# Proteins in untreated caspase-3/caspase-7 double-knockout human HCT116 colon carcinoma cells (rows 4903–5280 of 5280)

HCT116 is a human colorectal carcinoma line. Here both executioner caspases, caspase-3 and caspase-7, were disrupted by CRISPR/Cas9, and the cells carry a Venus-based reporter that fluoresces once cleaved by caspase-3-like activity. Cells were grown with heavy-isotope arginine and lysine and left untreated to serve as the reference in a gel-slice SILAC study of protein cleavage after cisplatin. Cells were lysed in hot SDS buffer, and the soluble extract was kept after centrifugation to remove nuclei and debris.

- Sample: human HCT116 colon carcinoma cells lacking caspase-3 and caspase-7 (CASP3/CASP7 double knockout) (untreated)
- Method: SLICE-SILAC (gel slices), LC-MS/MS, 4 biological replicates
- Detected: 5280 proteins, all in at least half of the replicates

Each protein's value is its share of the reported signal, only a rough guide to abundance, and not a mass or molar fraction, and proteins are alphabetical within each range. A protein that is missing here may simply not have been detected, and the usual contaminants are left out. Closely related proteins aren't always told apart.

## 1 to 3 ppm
- SEC11C Signal peptidase complex catalytic subunit SEC11C

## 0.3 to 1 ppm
- ABCC4 ATP-binding cassette sub-family C member 4
- ABHD6 Monoacylglycerol lipase ABHD6
- ACTC1/ACTA2/ACTG2 Actin, alpha cardiac muscle 1
- ADAM17 Disintegrin and metalloproteinase domain-containing protein 17
- ADAM9 Disintegrin and metalloproteinase domain-containing protein 9
- AGPAT2 1-acyl-sn-glycerol-3-phosphate acyltransferase beta
- ALKBH3 Alpha-ketoglutarate-dependent dioxygenase alkB homolog 3
- ALS2 Alsin
- AMD1 S-adenosylmethionine decarboxylase proenzyme
- ANAPC15 Anaphase-promoting complex subunit 15
- AP1S2 AP-1 complex subunit sigma-2
- AP4E1 AP-4 complex subunit epsilon-1
- APBB2 Amyloid beta precursor protein binding family B member 2
- APOL2 Apolipoprotein L2
- ARFRP1 ADP-ribosylation factor-related protein 1
- ARHGAP5 Rho GTPase-activating protein 5
- ARHGEF5 Rho guanine nucleotide exchange factor 5
- ARVCF Splicing regulator ARVCF
- ATG101 Autophagy-related protein 101
- ATN1 Atrophin-1
- BANP Protein BANP
- BCAP29 B-cell receptor-associated protein 29
- BCL2L12 Bcl-2-like protein 12
- BCL9L B-cell CLL/lymphoma 9-like protein
- BIRC5 Baculoviral IAP repeat-containing protein 5
- BLOC1S5 Biogenesis of lysosome-related organelles complex 1 subunit 5
- BLTP3B Bridge-like lipid transfer protein family member 3B
- BOLA1 BolA-like protein 1
- BOLA3 BolA-like protein 3
- BRD8 Bromodomain-containing protein 8
- BRIP1 Fanconi anemia group J protein
- C1GALT1C1 C1GALT1-specific chaperone 1
- C2orf76 UPF0538 protein C2orf76
- C3 Complement C3
- CALHM2 Calcium homeostasis modulator protein 2
- CAMK1/CAMK1D Calcium/calmodulin-dependent protein kinase type 1
- CAMLG Guided entry of tail-anchored proteins factor CAMLG
- CANT1 Soluble calcium-activated nucleotidase 1
- CBLL1 E3 ubiquitin-protein ligase Hakai
- CD59 CD59 glycoprotein
- CDIPT CDP-diacylglycerol--inositol 3-phosphatidyltransferase
- CENPS Centromere protein S
- CLK3 Dual specificity protein kinase CLK3
- CLYBL Citramalyl-CoA lyase, mitochondrial
- CORO7 Coronin-7
- COX18 Cytochrome c oxidase assembly protein COX18, mitochondrial
- CRCP DNA-directed RNA polymerase III subunit RPC9
- CREG1 Protein CREG1
- CRIPT Cysteine-rich PDZ-binding protein
- CSNK1G2/CSNK1G3/CSNK1G1 Casein kinase I isoform gamma-2
- CTNNBIP1 Beta-catenin-interacting protein 1
- CUX1 Homeobox protein cut-like 1
- CXorf38 Uncharacterized protein CXorf38
- CYBA Cytochrome b-245 light chain
- DEGS1 Sphingolipid delta(4)-desaturase DES1
- DENND10/DENND10P1 DENN domain-containing protein 10
- DHRS7B Dehydrogenase/reductase SDR family member 7B
- DHTKD1 2-oxoadipate dehydrogenase complex component E1
- DNAAF2 Protein kintoun
- DNAL1 Dynein axonemal light chain 1
- DOCK6 Dedicator of cytokinesis protein 6
- DSC2 Desmocollin-2
- DUSP11 RNA/RNP complex-1-interacting phosphatase
- DUSP4 Dual specificity protein phosphatase 4
- DVL1P1/DVL1 Putative segment polarity protein dishevelled homolog DVL1P1
- DYM Dymeclin
- ECD Protein ecdysoneless homolog
- ECM1 Extracellular matrix protein 1
- ECT2 Protein ECT2
- EDEM3 ER degradation-enhancing alpha-mannosidase-like protein 3
- EFR3A Protein EFR3 homolog A
- EHBP1 EH domain-binding protein 1
- EMC4 ER membrane protein complex subunit 4
- EPHB4 Ephrin type-B receptor 4
- ERGIC2 Endoplasmic reticulum-Golgi intermediate compartment protein 2
- ERMP1 Endoplasmic reticulum metallopeptidase 1
- ESPN Espin
- EXTL2 Exostosin-like 2
- FAM133B/FAM133A Protein FAM133B
- FAM83G Protein FAM83G
- FBXL6 F-box/LRR-repeat protein 6
- FHL3 Four and a half LIM domains protein 3
- FIGNL1 Fidgetin-like protein 1
- FKBPL FK506-binding protein-like
- GALNT12 Polypeptide N-acetylgalactosaminyltransferase 12
- GON7 EKC/KEOPS complex subunit GON7
- GPATCH8 G patch domain-containing protein 8
- GSDMA Gasdermin-A
- GTPBP8 GTP-binding protein 8
- GTSE1 G2 and S phase-expressed protein 1
- GYG1 Glycogenin-1
- HACD2 Very-long-chain (3R)-3-hydroxyacyl-CoA dehydratase 2
- HAUS1 HAUS augmin-like complex subunit 1
- HAUS2 HAUS augmin-like complex subunit 2
- HAUS8 HAUS augmin-like complex subunit 8
- HJURP Holliday junction recognition protein
- HSPB8 Heat shock protein beta-8
- IBTK Inhibitor of Bruton tyrosine kinase
- IER3IP1 Immediate early response 3-interacting protein 1
- IGSF3 Immunoglobulin superfamily member 3
- INO80 Chromatin-remodeling ATPase INO80
- INO80C INO80 complex subunit C
- INPP5B Type II inositol 1,4,5-trisphosphate 5-phosphatase
- INPP5K Inositol polyphosphate 5-phosphatase K
- INTS15 Integrator complex subunit 15
- IP6K1 Inositol hexakisphosphate kinase 1
- IRS1 Insulin receptor substrate 1
- ITGB5 Integrin beta-5
- JAK1 Tyrosine-protein kinase JAK1
- JMJD1C Probable JmjC domain-containing histone demethylation protein 2C
- JMY Junction-mediating and -regulatory protein
- KCTD10 BTB/POZ domain-containing adapter for CUL3-mediated RhoA degradation protein 3
- KDM1B Lysine-specific histone demethylase 2
- KIAA1217 Sickle tail protein homolog
- KIF18A Kinesin-like protein KIF18A
- KPNA5 Importin subunit alpha-6
- LAMB2 Laminin subunit beta-2
- LETMD1 LETM1 domain-containing protein 1
- LRCH4 Leucine-rich repeat and calponin homology domain-containing protein 4
- LYRM1 LYR motif-containing protein 1
- LYZ Lysozyme C
- LZTR1 Leucine-zipper-like transcriptional regulator 1
- MAF1 Repressor of RNA polymerase III transcription MAF1 homolog
- MAGED1 Melanoma-associated antigen D1
- MAGI1 Membrane-associated guanylate kinase, WW and PDZ domain-containing protein 1
- MAP3K7 Mitogen-activated protein kinase kinase kinase 7
- MARF1 Meiosis regulator and mRNA stability factor 1
- MAZ Myc-associated zinc finger protein
- MEAK7 MTOR-associated protein MEAK7
- MED13L Mediator of RNA polymerase II transcription subunit 13-like
- METTL14 N(6)-adenosine-methyltransferase non-catalytic subunit METTL14
- METTL17 Ribosome assembly protein METTL17, mitochondrial
- METTL8 tRNA N(3)-cytidine methyltransferase METTL8, mitochondrial
- MIER1 Mesoderm induction early response protein 1
- MIOS GATOR2 complex protein MIOS
- MITD1 MIT domain-containing protein 1
- MMS22L Protein MMS22-like
- MOCOS Molybdenum cofactor sulfurase
- MOCS2 Molybdopterin synthase catalytic subunit
- MOCS3 Adenylyltransferase and sulfurtransferase MOCS3
- MOSPD1 Motile sperm domain-containing protein 1
- MPP1 55 kDa erythrocyte membrane protein
- MRPL34 Large ribosomal subunit protein bL34m
- MRTFA Myocardin-related transcription factor A
- MSRA Mitochondrial peptide methionine sulfoxide reductase
- MTMR10 Myotubularin-related protein 10
- MYH3 Myosin-3
- MYO19 Unconventional myosin-XIX
- NADSYN1 Glutamine-dependent NAD(+) synthetase
- NCCRP1 F-box only protein 50
- NCK2 Cytoplasmic protein NCK2
- NCOA3 Nuclear receptor coactivator 3
- NDUFAF5 Arginine-hydroxylase NDUFAF5, mitochondrial
- NIPA1 Magnesium transporter NIPA1
- NISCH Nischarin
- NOTCH2 Neurogenic locus notch homolog protein 2
- NPEPL1 Probable aminopeptidase NPEPL1
- NR2F6 Nuclear receptor subfamily 2 group F member 6
- NRBP2 Nuclear receptor-binding protein 2
- NSD2 Histone-lysine N-methyltransferase NSD2
- NSMAF Protein FAN
- NUBPL Iron-sulfur cluster transfer protein NUBPL
- NUP42 Nucleoporin NUP42
- ORC1 Origin recognition complex subunit 1
- ORMDL3 ORM1-like protein 3
- OTUB2 Ubiquitin thioesterase OTUB2
- OTUD7B OTU domain-containing protein 7B
- OXR1 Oxidation resistance protein 1
- PACSIN1 Protein kinase C and casein kinase substrate in neurons protein 1
- PALM Paralemmin-1
- PARS2 Probable proline--tRNA ligase, mitochondrial
- PCSK9 Proprotein convertase subtilisin/kexin type 9
- PEX1 Peroxisomal ATPase PEX1
- PHKA2 Phosphorylase b kinase regulatory subunit alpha, liver isoform
- PHRF1 PHD and RING finger domain-containing protein 1
- PI4KB Phosphatidylinositol 4-kinase beta
- PIBF1 Progesterone-induced-blocking factor 1
- PIK3CB Phosphatidylinositol 4,5-bisphosphate 3-kinase catalytic subunit beta isoform
- POF1B Protein POF1B
- POLR1D DNA-directed RNA polymerases I and III subunit RPAC2
- POM121 Nuclear envelope pore membrane protein POM 121
- PPOX Protoporphyrinogen oxidase
- PPP1R16A Protein phosphatase 1 regulatory subunit 16A
- PRMT7 Protein arginine N-methyltransferase 7
- PROCR Endothelial protein C receptor
- PTGR3 Prostaglandin reductase 3
- PUS3 tRNA pseudouridine(38/39) synthase
- RALGAPA1 Ral GTPase-activating protein subunit alpha-1
- RAPGEF6 Rap guanine nucleotide exchange factor 6
- RASAL2 Ras GTPase-activating protein nGAP
- RBKS Ribokinase
- RBPMS2/RBPMS RNA-binding protein with multiple splicing 2
- RCHY1 RING finger and CHY zinc finger domain-containing protein 1
- RETREG3 Reticulophagy regulator 3
- RFX5 DNA-binding protein RFX5
- RHOD Rho-related GTP-binding protein RhoD
- RILPL1 RILP-like protein 1
- RNF10 E3 ubiquitin-protein ligase RNF10
- RNF141 RING finger protein 141
- RNF5 E3 ubiquitin-protein ligase RNF5
- RPL26L1 Ribosomal protein uL24-like
- RUSF1 RUS family member 1
- S100A9 Protein S100-A9
- SAMD4B Protein Smaug homolog 2
- SAP30 Histone deacetylase complex subunit SAP30
- SAPCD2 Suppressor APC domain-containing protein 2
- SCAI Protein SCAI
- SDC4 Syndecan-4
- SEPTIN3 Neuronal-specific septin-3
- SERPINB8 Serpin B8
- SFXN2 Sideroflexin-2
- SHROOM2 Protein Shroom2
- SIPA1L1/SIPA1L2 Signal-induced proliferation-associated 1-like protein 1
- SIX4 Homeobox protein SIX4
- SKA2 Spindle and kinetochore-associated protein 2
- SLC27A1 Long-chain fatty acid transport protein 1
- SLC27A6 Long-chain fatty acid transport protein 6
- SLC30A1 Proton-coupled zinc antiporter SLC30A1
- SLC30A9 Proton-coupled zinc antiporter SLC30A9, mitochondrial
- SLC4A2 Anion exchange protein 2
- SMARCA2 SWI/SNF-related matrix-associated actin-dependent regulator of chromatin subfamily A member 2
- SMARCAL1 SWI/SNF-related matrix-associated actin-dependent regulator of chromatin subfamily A-like protein 1
- SMG5 Nonsense-mediated mRNA decay factor SMG5
- SMG6 Telomerase-binding protein EST1A
- SMIM13 Small integral membrane protein 13
- SMIM26 Small integral membrane protein 26
- SNX11 Sorting nexin-11
- SNX7 Sorting nexin-7
- SORT1 Sortilin
- SRFBP1 Serum response factor-binding protein 1
- SRR Serine racemase
- SS18 Protein SSXT
- SURF2 Surfeit locus protein 2
- SUSD2 Sushi domain-containing protein 2
- SVIP Small VCP/p97-interacting protein
- SYNRG Synergin gamma
- TACC2 Transforming acidic coiled-coil-containing protein 2
- TAF8 Transcription initiation factor TFIID subunit 8
- TARBP2 RISC-loading complex subunit TARBP2
- TARS3 Threonine--tRNA ligase 2, cytoplasmic
- TCAF1 TRPM8 channel-associated factor 1
- TDRD7 Tudor domain-containing protein 7
- TESC Calcineurin B homologous protein 3
- TFDP1 Transcription factor Dp-1
- TIMM10B Mitochondrial import inner membrane translocase subunit Tim10 B
- TM9SF4 Transmembrane 9 superfamily member 4
- TMEM120A Transmembrane protein 120A
- TMEM131 Transmembrane protein 131
- TMEM192 Transmembrane protein 192
- TMEM223 Transmembrane protein 223
- TNFAIP8 Tumor necrosis factor alpha-induced protein 8
- TNFAIP8L1 Tumor necrosis factor alpha-induced protein 8-like protein 1
- TNK1 Non-receptor tyrosine-protein kinase TNK1
- TOPBP1 DNA topoisomerase 2-binding protein 1
- TP53 Cellular tumor antigen p53
- TRAM1 Translocating chain-associated membrane protein 1
- TRAPPC1 Trafficking protein particle complex subunit 1
- TRAPPC14 Trafficking protein particle complex subunit 14
- TRAPPC6B Trafficking protein particle complex subunit 6B
- TRIAP1 TP53-regulated inhibitor of apoptosis 1
- TRIM11 E3 ubiquitin-protein ligase TRIM11
- TRIM21 E3 ubiquitin-protein ligase TRIM21
- TRIT1 tRNA dimethylallyltransferase
- TRMT13 tRNA:m(4)X modification enzyme TRM13 homolog
- TRPC4AP Short transient receptor potential channel 4-associated protein
- TRPT1 tRNA 2'-phosphotransferase 1
- TSPAN6 Tetraspanin-6
- TUBGCP5 Gamma-tubulin complex component 5
- TXNL4B Thioredoxin-like protein 4B
- UBAP1 Ubiquitin-associated protein 1
- UBE2J2 Ubiquitin-conjugating enzyme E2 J2
- UBE2Q1 Ubiquitin-conjugating enzyme E2 Q1
- UNK RING finger protein unkempt homolog
- USP12 Ubiquitin carboxyl-terminal hydrolase 12
- USP25 Ubiquitin carboxyl-terminal hydrolase 25
- USP28 Ubiquitin carboxyl-terminal hydrolase 28
- USP32 Ubiquitin carboxyl-terminal hydrolase 32
- USP4 Ubiquitin carboxyl-terminal hydrolase 4
- VCAN Versican core protein
- VEZF1 Vascular endothelial zinc finger 1
- VPS26C Vacuolar protein sorting-associated protein 26C
- VPS50 Syndetin
- WASH6P/WASHC1/WASH4P WAS protein family homolog 6
- WDR7 WD repeat-containing protein 7
- WDR76 WD repeat-containing protein 76
- WDR81 WD repeat-containing protein 81
- WDR83 WD repeat domain-containing protein 83
- WIPI2 WD repeat domain phosphoinositide-interacting protein 2
- WRN Bifunctional 3'-5' exonuclease/ATP-dependent helicase WRN
- YAE1 Protein YAE1 homolog
- YAF2 YY1-associated factor 2
- YPEL5 Protein yippee-like 5
- ZC3HAV1L Zinc finger CCCH-type antiviral protein 1-like
- ZCRB1 Zinc finger CCHC-type and RNA-binding motif-containing protein 1
- ZFAND6 AN1-type zinc finger protein 6
- ZKSCAN1 Zinc finger protein with KRAB and SCAN domains 1
- ZNF143 Zinc finger protein 143
- ZNF280C Zinc finger protein 280C
- ZNF316 Zinc finger protein 316
- ZNF346 Zinc finger protein 346
- ZNF384 Zinc finger protein 384
- ZNF385A Zinc finger protein 385A
- ZNF511 Zinc finger protein 511
- ZNF574 Zinc finger protein 574
- ZNF592 Zinc finger protein 592
- ZNF644 Zinc finger protein 644
- ZNF687 Zinc finger protein 687
- ZSWIM8 Zinc finger SWIM domain-containing protein 8
- ZWINT Outer kinetochore KNL1 complex subunit ZWINT

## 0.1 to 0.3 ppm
- AMY2B/AMY2A Alpha-amylase 2B
- ANKRD11 Ankyrin repeat domain-containing protein 11
- APC Adenomatous polyposis coli protein
- ARHGAP10 Rho GTPase-activating protein 10
- CDAN1 Codanin-1
- CHCHD5 Coiled-coil-helix-coiled-coil-helix domain-containing protein 5
- CHD6 Chromodomain-helicase-DNA-binding protein 6
- CHD7/CHD9 Chromodomain-helicase-DNA-binding protein 7
- CLOCK Circadian locomoter output cycles protein kaput
- CXXC1 CXXC-type zinc finger protein 1
- DCAF10 DDB1- and CUL4-associated factor 10
- DIPK2A Divergent protein kinase domain 2A
- DSN1 Kinetochore-associated protein DSN1 homolog
- FAM111A Serine protease FAM111A
- FAM83B Protein FAM83B
- GPRIN1 G protein-regulated inducer of neurite outgrowth 1
- ICAM1 Intercellular adhesion molecule 1
- KATNB1 Katanin p80 WD40 repeat-containing subunit B1
- LAMA3 Laminin subunit alpha-3
- MANBAL Protein MANBAL
- MICALL2 MICAL-like protein 2
- MYH13 Myosin-13
- MYH8 Myosin-8
- NBEAL1 Neurobeachin-like protein 1
- NBEAL2 Neurobeachin-like protein 2
- NFIX Nuclear factor 1 X-type
- NOPCHAP1 NOP protein chaperone 1
- NSD3 Histone-lysine N-methyltransferase NSD3
- PDK2 [Pyruvate dehydrogenase (acetyl-transferring)] kinase isozyme 2, mitochondrial
- PHLDA3 Pleckstrin homology-like domain family A member 3
- PNPLA2 Patatin-like phospholipase domain-containing protein 2
- PPIP5K1 Inositol hexakisphosphate and diphosphoinositol-pentakisphosphate kinase 1
- PRDM10 PR domain zinc finger protein 10
- PRKCI Protein kinase C iota type
- PTPN3 Tyrosine-protein phosphatase non-receptor type 3
- PYGM Glycogen phosphorylase, muscle form
- RGPD8/RGPD5 RANBP2-like and GRIP domain-containing protein 8
- S100A8 Protein S100-A8
- SPCS1 Signal peptidase complex subunit 1
- SSBP3 Single-stranded DNA-binding protein 3
- TBC1D13 TBC1 domain family member 13
- TGIF1 Homeobox protein TGIF1
- THEM4 Acyl-coenzyme A thioesterase THEM4
- TMEM259 Membralin
- TOP3A DNA topoisomerase 3-alpha
- TRAF6 TNF receptor-associated factor 6
- TRAPPC10 Trafficking protein particle complex subunit 10
- TRIO Triple functional domain protein
- TRMT10A tRNA methyltransferase 10 homolog A
- UBTD1/UBTD2 Ubiquitin domain-containing protein 1
- VAMP4 Vesicle-associated membrane protein 4
- VCPKMT Protein N-lysine methyltransferase METTL21D
- VPS13B Intermembrane lipid transfer protein VPS13B
- VSIG8 V-set and immunoglobulin domain-containing protein 8
- YEATS2 YEATS domain-containing protein 2
- YJU2B Probable splicing factor YJU2B
- ZBTB40 Zinc finger and BTB domain-containing protein 40
- ZC3H3 Zinc finger CCCH domain-containing protein 3
- ZCCHC17 Zinc finger CCHC domain-containing protein 17
- ZMIZ2/ZMIZ1 Zinc finger MIZ domain-containing protein 2
- ZNF330 Zinc finger protein 330

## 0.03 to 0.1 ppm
- AMPD3/AMPD1 AMP deaminase 3
- CBR3/CBR1 Carbonyl reductase [NADPH] 3
- DMKN Dermokine
- OBI1 ORC ubiquitin ligase 1
- PAN2 PAN2-PAN3 deadenylation complex catalytic subunit PAN2
- PIGR Polymeric immunoglobulin receptor
- POLL DNA polymerase lambda